Tars2 (Threonine--tRNA ligase, mitochondrial) in Rattus norvegicus

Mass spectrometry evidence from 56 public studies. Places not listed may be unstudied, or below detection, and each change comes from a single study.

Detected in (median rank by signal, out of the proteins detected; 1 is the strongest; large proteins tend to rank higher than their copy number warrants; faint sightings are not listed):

  spinal cord — #820 of 5500 (4 studies, 310 to 1700)
  heart left ventricle — #800 of 3300 (4 studies, 560 to 1900)
  right ventricle — #1100 of 5300 (1 study)
  left ventricle — #1200 of 5400 (1 study)
  medial prefrontal cortex — #1100 of 4500 (1 study)
  nucleus accumbens — #1500 of 5900 (2 studies, 1100 to 1900)
  heart — #1300 of 4300 (8 studies, middle half 900 to 1500)
  right atrium — #1500 of 5700 (1 study)
  left atrium — #1500 of 5600 (1 study)
  kidney tubules — #1600 of 5900 (1 study)
  kidney — #1800 of 6200 (4 studies, 1300 to 2200)
  INS-1 832/13 cells — #1300 of 3200 (1 study)
  heart ventricle — #1000 of 2100 (1 study)
  bone marrow mesenchymal stromal cells — #1900 of 7300 (1 study)
  lateral septum — #1400 of 3800 (1 study)
  INS-1 cells — #1800 of 5000 (1 study)
  frontal cortex — #1900 of 5800 (2 studies, 1400 to 2400)
  glomerulus — #2200 of 6200 (1 study)
  atrial cardiomyocytes — #1900 of 4400 (1 study)
  INS-1E cells — #3000 of 10000 (1 study)
  brain — #1600 of 2800 (3 studies, 1500 to 1900)
  hippocampus — #2100 of 4800 (7 studies, 1000 to 3300)
  oligodendrocyte precursor cells — #1900 of 3400 (1 study)
  R28 cells — #2100 of 4200 (1 study)
  liver — #2100 of 4100 (5 studies, 1400 to 2700)
  cardiomyocytes — #2500 of 5500 (1 study)
  cerebellum molecular layer — #2400 of 5100 (1 study)
  cerebellar white matter — #2400 of 4900 (1 study)
  heart primordium — #3200 of 7200 (1 study)
  medial amygdala — #2700 of 4500 (1 study)
  primitive heart tube — #3400 of 7100 (1 study)
  neurointermediate lobe of pituitary — #3500 of 7400 (2 studies, 3400 to 3600)
  NR8383 cells — #3300 of 6000 (1 study)
  spermatids — #2900 of 4200 (1 study)
  spermatocytes — #3000 of 4300 (1 study)
  testis — #3400 of 5600 (1 study)
  Sertoli cells — #3100 of 4400 (1 study)
  submandibular gland — #3200 of 4700 (1 study)
  trigeminal ganglion — #3300 of 4800 (1 study)
  cultured neuronal cells — #4200 of 6300 (1 study)

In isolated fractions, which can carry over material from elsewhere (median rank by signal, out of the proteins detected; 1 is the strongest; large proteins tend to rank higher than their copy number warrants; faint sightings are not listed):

  frontal cortex, synaptosomes — #1100 of 6700 (1 study)
  INS-1E cells, membranes — #1700 of 9300 (1 study)

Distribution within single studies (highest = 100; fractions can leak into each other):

  kidney 100, skeletal muscle 52, testis 49, lung 16
  fractions of INS-1E cells: membranes 100, whole 46, nucleus 38

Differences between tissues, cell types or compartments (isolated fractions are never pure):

  Rattus norvegicus INS-1E cells; membrane fraction vs total lysate: 1.7x higher (n=3)
  Rattus norvegicus; tubules vs glomeruli, after ex vivo perifusion: 2.4x higher (n=3)
  heart tissue of rats; left atrium vs left ventricle: 1.6x lower (n=3)
  Rattus norvegicus; lung vs kidney: 6.5x lower (n=4)
  heart tissue of rats; right atrium vs right ventricle: 1.8x lower (n=3)
  Rattus norvegicus; leg muscle vs kidney: 1.8x lower (n=4)
  Rattus norvegicus; testis vs kidney: 2x lower (n=4)